SM 37:1;O2

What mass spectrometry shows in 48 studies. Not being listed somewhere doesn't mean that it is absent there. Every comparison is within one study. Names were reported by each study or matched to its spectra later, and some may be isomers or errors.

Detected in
• blood plasma (Homo sapiens) [8 studies]
• blood plasma (Mus musculus) [4 studies]
• left ventricle (Homo sapiens) [2 studies]
• heart (Mus musculus) [2 studies]
• liver (Mus musculus) [2 studies]
• duodenum (Canis lupus familiaris) [1 study]
• ileum (Canis lupus familiaris) [1 study]
• skeletal muscle (Danio rerio) [1 study]
• whole body (Haemonchus contortus) [1 study]
• urine (Homo sapiens) [1 study]
• breast milk (Homo sapiens) [1 study]
• subcutaneous adipose tissue (Homo sapiens) [1 study]
• visceral adipose tissue (Homo sapiens) [1 study]
• liver (Homo sapiens) [1 study]
• 22Rv1 cells (Homo sapiens) [1 study]
• adipose stem cells (Homo sapiens) [1 study]
• superior frontal grey matter (Homo sapiens) [1 study]
• superior frontal white matter (Homo sapiens) [1 study]
• superior parietal grey matter (Homo sapiens) [1 study]
• superior parietal white matter (Homo sapiens) [1 study]
• blood serum (Homo sapiens) [1 study]
• aortic valve (Homo sapiens) [1 study]
• frontal cortex (Homo sapiens) [1 study]
• blood (Homo sapiens) [1 study]
• HT-1080 cells (Homo sapiens) [1 study]
• juvenile whole animal (Metacarcinus magister) [1 study]
• ear skin (Mus musculus) [1 study]
• skeletal muscle (Mus musculus) [1 study]
• white adipose tissue (Mus musculus) [1 study]
• kidney (Mus musculus) [1 study]
• basal ganglia (Mus musculus) [1 study]
• cerebellum (Mus musculus) [1 study]
• cerebral cortex (Mus musculus) [1 study]
• hippocampus (Mus musculus) [1 study]
• hypothalamus (Mus musculus) [1 study]
• medulla (Mus musculus) [1 study]
• midbrain (Mus musculus) [1 study]
• olfactory bulb (Mus musculus) [1 study]
• pons (Mus musculus) [1 study]
• thalamus (Mus musculus) [1 study]
• retina (Mus musculus) [1 study]
• lung airways (Mus musculus) [1 study]
• blood serum (Mus musculus) [1 study]
• blood serum (Mus musculus with Toxoplasma gondii) [1 study]
• lung (Mus musculus) [1 study]
• heart ventricle (Mus musculus) [1 study]
• liver tumor (Mus musculus) [1 study]
• CD8+ T cells (Mus musculus) [1 study]
• mPDAC1 cells (Mus musculus) [1 study]
• pancreatic cancer cells (Mus musculus) [1 study]
• bone marrow-derived macrophages (Mus musculus) [1 study]
• brain (Mus musculus) [1 study]
• blood serum (Rattus norvegicus) [1 study]
• blood plasma (Rattus norvegicus) [1 study]
• hippocampus (Rattus norvegicus) [1 study]
• gastrocnemius muscle (Rattus norvegicus) [1 study]
• heart (Rattus norvegicus) [1 study]
• kidney (Rattus norvegicus) [1 study]
• liver (Rattus norvegicus) [1 study]

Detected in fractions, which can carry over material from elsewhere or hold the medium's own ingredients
• skeletal muscle, mitochondria (Homo sapiens) [1 study]
• frontal cortex, extracellular vesicles (Homo sapiens) [1 study]
• endothelial cells, extracellular vesicles (Mus musculus) [1 study]
• heart, mitochondria (Mus musculus) [1 study]
• kidney cortex, mitochondria (Rattus norvegicus) [1 study]

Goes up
• fibrotic vs mildly diseased section, in tricuspid aortic valve tissue from female patients with fibro-calcific aortic valve disease: 2.2x (n=6)
• calcific vs mildly diseased section, in tricuspid aortic valve tissue from female patients with fibro-calcific aortic valve disease: 2.2x (n=6)
• alkylglycerol diet vs standard chow, in dilated cardiomyopathy, in blood plasma of 26-week-old female mice: 2.5x (n=7)
• alkylglycerol diet vs standard chow, in non-transgenic mice, in blood plasma of 26-week-old female mice: 2x (n=11)
• alkylglycerol diet vs standard chow, in dilated cardiomyopathy, in blood plasma of 26-week-old male mice: 3.2x (n=8)
• repeated closed-head impacts vs sham, 4 h after, in serum of adult male and female Sprague-Dawley rats: 2x (n=11)
• high fat diet vs control diet, in Chchd10 S55L mutant mice, in serum of 250-day-old female mice: 2.3x (n=6)
• 3 months after delivery vs at delivery, in breast milk of lactating women: 1.6x (n=44)
• phosphoethanolamine (1 day) vs control medium, in activated OT-I CD8+ T cells from mice expanded in culture: 1.8x (n=5)
• phosphoethanolamine (3 days) vs control medium, in activated OT-I CD8+ T cells from mice expanded in culture: 2x (n=5)
• phosphoethanolamine (5 days) vs control medium, in activated OT-I CD8+ T cells from mice expanded in culture: 2.3x (n=5)
• 16 weeks vs 3 weeks old, in cerebellum of male and female C57BL/6NCrl mice: 1.9x (n=16)
• 16 weeks vs 3 weeks old, in cerebral cortex of male and female C57BL/6NCrl mice: 3.6x (n=16)

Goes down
• db/db diabetic vs db/m control, both at night (ZT17), in EDTA blood plasma of 10-month-old male db/db mice vs EDTA blood plasma of 10-month-old male db/m mice: 3.3x (n=3)
• streptozotocin-induced diabetes (16 weeks) vs non-diabetic vehicle, in blood plasma of adult male FVB/NJ mice: 1.9x (n=6)
• alpha-eleostearic acid (50 uM, 24 h) vs vehicle, in RPMI, in mouse pancreatic ductal adenocarcinoma mPDAC1 cells cultured in RPMI: 2.1x (n=3)
• alpha-eleostearic acid (50 uM, 24 h) vs vehicle, in TIFM, in mouse pancreatic ductal adenocarcinoma mPDAC1 cells cultured in tumor interstitial fluid medium (TIFM): 1.8x (n=3)
• lipid-depleted vs lipid-replete serum, in TIFM + arginine, in KrasG12D; Trp53-null mouse pancreatic ductal adenocarcinoma cells (mPDAC1) cultured in TIFM supplemented with 1.149 mM arginine: 1.9x (n=3)

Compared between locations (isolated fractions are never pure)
• cerebellum vs cerebral cortex, both 16 weeks old, in Mus musculus: 2.2x higher (n=16)